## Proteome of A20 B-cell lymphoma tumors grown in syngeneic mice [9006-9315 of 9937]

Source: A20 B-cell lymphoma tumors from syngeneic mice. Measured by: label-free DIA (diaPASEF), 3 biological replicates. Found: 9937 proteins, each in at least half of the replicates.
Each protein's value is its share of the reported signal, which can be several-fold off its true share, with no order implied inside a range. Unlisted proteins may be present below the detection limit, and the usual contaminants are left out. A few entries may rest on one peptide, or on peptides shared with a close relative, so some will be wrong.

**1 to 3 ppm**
gene	accession	protein
A4galt	Q67BJ4	Lactosylceramide 4-alpha-galactosyltransferase
Adam23	Q9R1V7	Disintegrin and metalloproteinase domain-containing protein 23
Adamts1	P97857	A disintegrin and metalloproteinase with thrombospondin motifs 1
Adamtsl4	Q80T21	ADAMTS-like protein 4
Adck2	Q6NSR3	Uncharacterized aarF domain-containing protein kinase 2
Adcy3	Q8VHH7	Adenylate cyclase type 3
Adcy6	Q01341	Adenylate cyclase type 6
Adgra2	Q91ZV8	Adhesion G protein-coupled receptor A2
Afmid	Q8K4H1	Kynurenine formamidase
Alyref2	Q9JJW6	Aly/REF export factor 2
Angptl4	Q9Z1P8	Angiopoietin-related protein 4
Apc	Q61315	Adenomatous polyposis coli protein
Arhgap21	Q6DFV3	Rho GTPase-activating protein 21
Arhgap31	A6X8Z5	Rho GTPase-activating protein 31
Armc9	Q9D2I5	LisH domain-containing protein ARMC9
Asb13	Q8VBX0	Ankyrin repeat and SOCS box protein 13
Atp1b2	P14231	Sodium/potassium-transporting ATPase subunit beta-2
Atp9a	O70228	Probable phospholipid-transporting ATPase IIA
Bank1	Q80VH0	B-cell scaffold protein with ankyrin repeats
Bdp1	Q571C7	Transcription factor TFIIIB component B'' homolog
Bhlhe41	Q99PV5	Class E basic helix-loop-helix protein 41
Bmp1	P98063	Bone morphogenetic protein 1
Brca2	P97929	Breast cancer type 2 susceptibility protein homolog
Brsk2	Q69Z98	Serine/threonine-protein kinase BRSK2
Cacna1h	O88427	Voltage-dependent T-type calcium channel subunit alpha-1H
Camsap3	Q80VC9	Calmodulin-regulated spectrin-associated protein 3
Capn6	O35646	Calpain-6
Ccdc126	Q8BIS8	Coiled-coil domain-containing protein 126
Ccn1	P18406	CCN family member 1
Ccnd2	P30280	G1/S-specific cyclin-D2
Ccne2	Q9Z238	G1/S-specific cyclin-E2
Ccp110	Q7TSH4	Centriolar coiled-coil protein of 110 kDa
Ccser2	Q3UHI0	Serine-rich coiled-coil domain-containing protein 2
Cd99l2	Q8BIF0	CD99 antigen-like protein 2
Cdh3	P10287	Cadherin-3
Cdk14	O35495	Cyclin-dependent kinase 14
Cep72	Q9D3R3	Centrosomal protein of 72 kDa
Chfr	Q810L3	E3 ubiquitin-protein ligase CHFR
Chst10	Q6PGK7	Carbohydrate sulfotransferase 10
Cmbl	Q8R1G2	Carboxymethylenebutenolidase homolog
Cnih1	O35372	Protein cornichon homolog 1
Cntrob	Q8CB62	Centrobin
Col28a1	Q2UY11	Collagen alpha-1(XXVIII) chain
Col6a5	A6H584	Collagen alpha-5(VI) chain
Cpeb4	Q7TN98	Cytoplasmic polyadenylation element-binding protein 4
Cry2	Q9R194	Cryptochrome-2
Ctif	Q6PEE2	CBP80/20-dependent translation initiation factor
Ctnnal1	O88327	Alpha-catulin
Cytip	Q91VY6	Cytohesin-interacting protein
Dap	Q91XC8	Death-associated protein 1
Dcbld2	Q91ZV3	Discoidin, CUB and LCCL domain-containing protein 2
Dcun1d3	Q8K0V2	DCN1-like protein 3
Ddr1	Q03146	Epithelial discoidin domain-containing receptor 1
Ddr2	Q62371	Discoidin domain-containing receptor 2
Deaf1	Q9Z1T5	Deformed epidermal autoregulatory factor 1 homolog
Def8	Q99J78	Differentially expressed in FDCP 8
Dmwd	Q08274	Dystrophia myotonica WD repeat-containing protein
Dnmt3b	O88509	DNA (cytosine-5)-methyltransferase 3B
Dqx1	Q924H9	ATP-dependent RNA helicase homolog DQX1
Dtwd1	Q9D8U7	tRNA-uridine aminocarboxypropyltransferase 1
Dusp14	Q9JLY7	Dual specificity protein phosphatase 14
Eaf2	Q91ZD6	ELL-associated factor 2
Egr2	P08152	E3 SUMO-protein ligase EGR2
Eif1b	Q9CXU9	Eukaryotic translation initiation factor 1b
Eif4ebp2	P70445	Eukaryotic translation initiation factor 4E-binding protein 2
Elf4	Q9Z2U4	ETS-related transcription factor Elf-4
Eme2	Q56A04	Structure-specific endonuclease subunit EME2
Eml1	Q05BC3	Echinoderm microtubule-associated protein-like 1
Enpp2	Q9R1E6	Autotaxin
Enpp3	Q6DYE8	Ectonucleotide pyrophosphatase/phosphodiesterase family member 3
Ephb3	P54754	Ephrin type-B receptor 3
Ern1	Q9EQY0	Serine/threonine-protein kinase/endoribonuclease IRE1
Eurl	Q9D7G4	Protein EURL homolog
F9	P16294	Coagulation factor IX
Faap24	Q8BHL6	Fanconi anemia core complex-associated protein 24
Fads2	Q9Z0R9	Acyl-CoA 6-desaturase
Fam117b	Q3U3E2	Protein FAM117B
Fam20c	Q5MJS3	Extracellular serine/threonine protein kinase FAM20C
Fam234b	Q8BYI8	Protein FAM234B
Fam241b	Q9D882	Protein FAM241B
Fam83g	Q5SWY7	Protein FAM83G
Fbh1	Q8K2I9	F-box DNA helicase 1
Fblim1	Q71FD7	Filamin-binding LIM protein 1
Fbxl12	Q9EPX5	F-box/LRR-repeat protein 12
Fhl5	Q9WTX7	Four and a half LIM domains protein 5
Flrt3	Q8BGT1	Leucine-rich repeat transmembrane protein FLRT3
Fstl1	Q62356	Follistatin-related protein 1
Furin	P23188	Furin
Fyb1	O35601	FYN-binding protein 1
Gab1	Q9QYY0	GRB2-associated-binding protein 1
Galnt16	Q9JJ61	Polypeptide N-acetylgalactosaminyltransferase 16
Gas2	P11862	Growth arrest-specific protein 2
Gask1b	Q3UPI1	Golgi-associated kinase 1B
Gfi1b	O70237	Zinc finger protein Gfi-1b
Gimap8	Q75N62	GTPase IMAP family member 8
Gnb1l	Q9EQ15	Guanine nucleotide-binding protein subunit beta-like protein 1
Gng11	P61953	Guanine nucleotide-binding protein G(I)/G(S)/G(O) subunit gamma-11
Gp5	O08742	Platelet glycoprotein V
Gpr176	Q80WT4	G-protein coupled receptor 176
Grk3	Q3UYH7	G protein-coupled receptor kinase 3
Grtp1	Q9D3N8	Growth hormone-regulated TBC protein 1
Gstcd	Q5RL51	Glutathione S-transferase C-terminal domain-containing protein
Gtf3a	Q8VHT7	Transcription factor IIIA
Gzf1	Q4VBD9	GDNF-inducible zinc finger protein 1
H2ac20	Q64523	Histone H2A type 2-C
Herpud2	Q9JJC9	Homocysteine-responsive endoplasmic reticulum-resident ubiquitin-like domain member 2 protein
Hgfac	Q9R098	Hepatocyte growth factor activator serine protease
Hic1	Q9R1Y5	Hypermethylated in cancer 1 protein
Hid1	Q8R1F6	Protein HID1
Higd2a	Q9CQJ1	HIG1 domain family member 2A
Hmgn1	P18608	Non-histone chromosomal protein HMG-14
Hspa12a	Q8K0U4	Heat shock 70 kDa protein 12A
Hykk	Q5U5V2	Hydroxylysine kinase
Ifit2	Q64112	Interferon-induced protein with tetratricopeptide repeats 2
Ifitm1	Q9D103	Interferon-induced transmembrane protein 1
Ift122	Q6NWV3	Intraflagellar transport protein 122 homolog
Ift52	Q62559	Intraflagellar transport protein 52 homolog
Ift57	Q8BXG3	Intraflagellar transport protein 57 homolog
Ift81	O35594	Intraflagellar transport protein 81 homolog
Il12rb1	Q60837	Interleukin-12 receptor subunit beta-1
Inip	Q3TXT3	SOSS complex subunit C
Intu	Q059U7	Protein inturned
Iqce	Q6PCQ0	IQ domain-containing protein E
Irak1bp1	Q9ESJ7	Interleukin-1 receptor-associated kinase 1-binding protein 1
Kat2b	Q9JHD1	Histone acetyltransferase KAT2B
Katnbl1	Q9CWJ3	KATNB1-like protein 1
Kcnj8	P97794	ATP-sensitive inward rectifier potassium channel 8
Kdr	P35918	Vascular endothelial growth factor receptor 2
Kiaa0513	Q8R0A7	Uncharacterized protein KIAA0513
Kif1a	P33173	Kinesin-like protein KIF1A
Kifap3	P70188	Kinesin-associated protein 3
Klf6	O08584	Krueppel-like factor 6
Klhl22	Q99JN2	Kelch-like protein 22
Ksr1	Q61097	Kinase suppressor of Ras 1
Layn	Q8C351	Layilin
Lbh	Q9CX60	Protein LBH
Lins1	Q3U1D0	Protein Lines homolog 1
Lix1l	Q8BQ89	LIX1-like protein
Lmln	Q8BMN4	Leishmanolysin-like peptidase
Lox	P28301	Protein-lysine 6-oxidase
Lpar2	Q9JL06	Lysophosphatidic acid receptor 2
Lpar5	Q149R9	Lysophosphatidic acid receptor 5
Lrp6	O88572	Low-density lipoprotein receptor-related protein 6
Lyplal1	Q3UFF7	Lysophospholipase-like protein 1
Lyz1	P17897	Lysozyme C-1
Lzts2	Q91YU6	Leucine zipper putative tumor suppressor 2
Macir	Q8VEB3	Macrophage immunometabolism regulator
Magi1	Q6RHR9	Membrane-associated guanylate kinase, WW and PDZ domain-containing protein 1
Mal2	Q8BI08	Protein MAL2
Map4k3	Q99JP0	Mitogen-activated protein kinase kinase kinase kinase 3
Matk	P41242	Megakaryocyte-associated tyrosine-protein kinase
Mcub	Q810S1	Calcium uniporter regulatory subunit MCUb, mitochondrial
Mex3b	Q69Z36	RNA-binding protein MEX3B
Mex3d	Q3UE17	RNA-binding protein MEX3D
Mgmt	P26187	Methylated-DNA--protein-cysteine methyltransferase
Mical2	Q8BML1	[F-actin]-monooxygenase MICAL2
Mid1ip1	Q9CQ20	Mid1-interacting protein 1
Mief2	Q5NCS9	Mitochondrial dynamics protein MID49
Mier2	Q3U3N0	Mesoderm induction early response protein 2
Mknk2	Q8CDB0	MAP kinase-interacting serine/threonine-protein kinase 2
Mmd	Q9CQY7	Monocyte to macrophage differentiation factor
Mmp2	P33434	72 kDa type IV collagenase
Mocos	Q14CH1	Molybdenum cofactor sulfurase
Mrpl52	Q9D0Y8	Large ribosomal subunit protein mL52
Ms4a3	Q920C4	Membrane-spanning 4-domains subfamily A member 3
Ms4a6c	Q99N08	Membrane-spanning 4-domains subfamily A member 6C
Msrb2	Q78J03	Methionine-R-sulfoxide reductase B2, mitochondrial
Mycb	Q6P8Z1	Protein B-Myc
Mynn	Q99MD8	Myoneurin
Myorg	Q69ZQ1	Myogenesis-regulating glycosidase
Naa80	Q9R123	N-alpha-acetyltransferase 80
Napepld	Q8BH82	N-acyl-phosphatidylethanolamine-hydrolyzing phospholipase D
Neurl3	Q8CJC5	E3 ubiquitin-protein ligase NEURL3
Nlrc5	C3VPR6	Protein NLRC5
Nlrp4e	Q66X19	NACHT, LRR and PYD domains-containing protein 4E
Nphp3	Q7TNH6	Nephrocystin-3
Nrif2	Q921B4	Neurotrophin receptor-interacting factor 2
Nudt22	Q9DD16	Uridine diphosphate glucose pyrophosphatase NUDT22
Odf2	A3KGV1	Outer dense fiber protein 2
Osbpl3	Q9DBS9	Oxysterol-binding protein-related protein 3
Osmr	O70458	Oncostatin-M-specific receptor subunit beta
Otud3	B1AZ99	OTU domain-containing protein 3
P01756	P01756	Ig heavy chain V region MOPC 104E
P01843	P01843	Ig lambda-1 chain C region
P4ha3	Q6W3F0	Prolyl 4-hydroxylase subunit alpha-3
Papln	Q9EPX2	Papilin
Pde5a	Q8CG03	cGMP-specific 3',5'-cyclic phosphodiesterase
Pde8a	O88502	High affinity cAMP-specific and IBMX-insensitive 3',5'-cyclic phosphodiesterase 8A
Pdgfra	P26618	Platelet-derived growth factor receptor alpha
Pdss1	Q33DR2	All trans-polyprenyl-diphosphate synthase PDSS1
Phc1	Q64028	Polyhomeotic-like protein 1
Pias3	O54714	E3 SUMO-protein ligase PIAS3
Pip5k1b	P70181	Phosphatidylinositol 4-phosphate 5-kinase type-1 beta
Pja2	Q80U04	E3 ubiquitin-protein ligase Praja-2
Plekhg5	Q66T02	Pleckstrin homology domain-containing family G member 5
Plscr4	P58196	Phospholipid scramblase 4
Podxl	Q9R0M4	Podocalyxin
Ppl	Q9R269	Periplakin
Ppp1r14a	Q91VC7	Protein phosphatase 1 regulatory subunit 14A
Prdm15	E9Q8T2	PR domain zinc finger protein 15
Prickle2	Q80Y24	Prickle-like protein 2
Prr3	Q811B5	Proline-rich protein 3
Ptpn14	Q62130	Tyrosine-protein phosphatase non-receptor type 14
Ptrh1	Q8BW00	Probable peptidyl-tRNA hydrolase
Rad54b	Q6PFE3	DNA repair and recombination protein RAD54B
Rad54l2	Q99NG0	Helicase ARIP4
Raet1c	O08604	Retinoic acid early-inducible protein 1-gamma
Rapgef3	Q8VCC8	Rap guanine nucleotide exchange factor 3
Rasgrp1	Q9Z1S3	RAS guanyl-releasing protein 1
Rc3h2	P0C090	Roquin-2
Rell1	Q8K2J7	RELT-like protein 1
Reps2	Q80XA6	RalBP1-associated Eps domain-containing protein 2
Rest	Q8VIG1	RE1-silencing transcription factor
Retnla	Q9EP95	Resistin-like alpha
Rffl	Q6ZQM0	E3 ubiquitin-protein ligase rififylin
Rfng	O09009	Beta-1,3-N-acetylglucosaminyltransferase radical fringe
Rgmb	Q7TQ33	Repulsive guidance molecule B
Rhobtb3	Q9CTN4	Rho-related BTB domain-containing protein 3
Rhoj	Q9ER71	Rho-related GTP-binding protein RhoJ
Rilpl2	Q99LE1	RILP-like protein 2
Rnf10	Q3UIW5	E3 ubiquitin-protein ligase RNF10
Rpgr	Q9R0X5	X-linked retinitis pigmentosa GTPase regulator
Rtkn	Q8C6B2	Rhotekin
Rtn1	Q8K0T0	Reticulon-1
Rtp4	Q9ER80	Receptor-transporting protein 4
Rubcnl	Q3TD16	Protein associated with UVRAG as autophagy enhancer
Rxylt1	Q8VDX6	Ribitol-5-phosphate xylosyltransferase 1
Rybp	Q8CCI5	RING1 and YY1-binding protein
S100a16	Q9D708	Protein S100-A16
Samtor	Q8BXK4	S-adenosylmethionine sensor upstream of mTORC1
Sapcd2	Q9D818	Suppressor APC domain-containing protein 2
Sash1	P59808	SAM and SH3 domain-containing protein 1
Scn8a	Q9WTU3	Sodium channel protein type 8 subunit alpha
Setd1b	Q8CFT2	Histone-lysine N-methyltransferase SETD1B
Sfmbt1	Q9JMD1	Scm-like with four MBT domains protein 1
Sgsm3	Q8VCZ6	Small G protein signaling modulator 3
Sgtb	Q8VD33	Small glutamine-rich tetratricopeptide repeat-containing protein beta
Shank3	Q4ACU6	SH3 and multiple ankyrin repeat domains protein 3
Shpk	Q9D5J6	Sedoheptulokinase
Shq1	Q7TMX5	Protein SHQ1 homolog
Six5	P70178	Homeobox protein SIX5
Slc22a15	Q504N2	Solute carrier family 22 member 15
Slc25a23	Q6GQS1	Mitochondrial adenyl nucleotide antiporter SLC25A23
Slc35c2	Q8VCX2	Solute carrier family 35 member C2
Slf1	Q8R3P9	SMC5-SMC6 complex localization factor protein 1
Slfn2	Q9Z0I6	Schlafen family member 2
Slit3	Q9WVB4	Slit homolog 3 protein
Smox	Q99K82	Spermine oxidase
Sntb1	Q99L88	Beta-1-syntrophin
Snx24	Q9CRB0	Sorting nexin-24
Spp1	P10923	Osteopontin
Spp2	Q8K1I3	Secreted phosphoprotein 24
Spry4	Q9WTP2	Protein sprouty homolog 4
Stard10	Q9JMD3	START domain-containing protein 10
Stat4	P42228	Signal transducer and activator of transcription 4
Sult1a1	P52840	Sulfotransferase 1A1
Suv39h2	Q9EQQ0	Histone-lysine N-methyltransferase SUV39H2
Svbp	Q99LQ4	Small vasohibin-binding protein
Syngr3	Q8R191	Synaptogyrin-3
Synpo	Q8CC35	Synaptopodin
Szrd1	Q6NXN1	SUZ RNA-binding domain-containing
Talpid3	E9PV87	Protein TALPID3
Tasp1	Q8R1G1	Threonine aspartase 1
Tbc1d2	B1AVH7	TBC1 domain family member 2A
Tcaf2	Q921K8	TRPM8 channel-associated factor 2
Tcap	O70548	Telethonin
Tdrd5	Q5VCS6	Tudor domain-containing protein 5
Tenm4	Q3UHK6	Teneurin-4
Tgfb3	P17125	Transforming growth factor beta-3 proprotein
Thbs2	Q03350	Thrombospondin-2
Thsd4	Q3UTY6	Thrombospondin type-1 domain-containing protein 4
Tmem138	Q9D6G5	Transmembrane protein 138
Tmem47	Q9JJG6	Transmembrane protein 47
Tnfaip1	O70479	BTB/POZ domain-containing adapter for CUL3-mediated RhoA degradation protein 2
Tnfaip3	Q60769	Tumor necrosis factor alpha-induced protein 3
Tnfrsf1b	P25119	Tumor necrosis factor receptor superfamily member 1B
Tnfrsf23	Q9ER63	Tumor necrosis factor receptor superfamily member 23
Tnfsf9	P41274	Tumor necrosis factor ligand superfamily member 9
Tnrc18	Q80WC3	Trinucleotide repeat-containing gene 18 protein
Tp53bp2	Q8CG79	Apoptosis-stimulating of p53 protein 2
Tprn	A2AI08	Taperin
Trerf1	Q8BXJ2	Transcriptional-regulating factor 1
Trim2	Q9ESN6	Tripartite motif-containing protein 2
Trim37	Q6PCX9	E3 ubiquitin-protein ligase TRIM37
Ttyh2	Q3TH73	Protein tweety homolog 2
Tube1	Q9D6T1	Tubulin epsilon chain
Ubn1	Q4G0F8	Ubinuclein-1
Uchl1	Q9R0P9	Ubiquitin carboxyl-terminal hydrolase isozyme L1
Urm1	Q9D2P4	Ubiquitin-related modifier 1
Wdsub1	Q9D0I6	WD repeat, SAM and U-box domain-containing protein 1
Zap70	P43404	Tyrosine-protein kinase ZAP-70
Zc3h12a	Q5D1E7	Endoribonuclease ZC3H12A
Zc3h3	Q8CHP0	Zinc finger CCCH domain-containing protein 3
Zcchc18	Q8VD24	Zinc finger CCHC domain-containing protein 18
Zcchc24	B2RVL6	Zinc finger CCHC domain-containing protein 24
Zcwpw1	Q6IR42	Zinc finger CW-type PWWP domain protein 1
Zfand5	O88878	AN1-type zinc finger protein 5
Zfp3	Q8BLB0	Zinc finger protein 3
Zfp30	Q60585	Zinc finger protein 30
Zfp36	P22893	mRNA decay activator protein ZFP36
Zic1/Zic3/Zic5	P46684	Zinc finger protein ZIC 1
Znf219	Q6IQX8	Zinc finger protein 219
Znf250	Q7TNU6	Zinc finger protein 250
Znf276	Q8CE64	Zinc finger protein 276
Znf354b	Q9QXT9	Zinc finger protein 354B
Znf568	E9PYI1	Zinc finger protein 568
Znf664	Q4VA44	Zinc finger protein 664
Zswim6	Q80TB7	Zinc finger SWIM domain-containing protein 6
Zxdb	A2CE44	Zinc finger X-linked protein ZXDB
Zzz3	Q6KAQ7	ZZ-type zinc finger-containing protein 3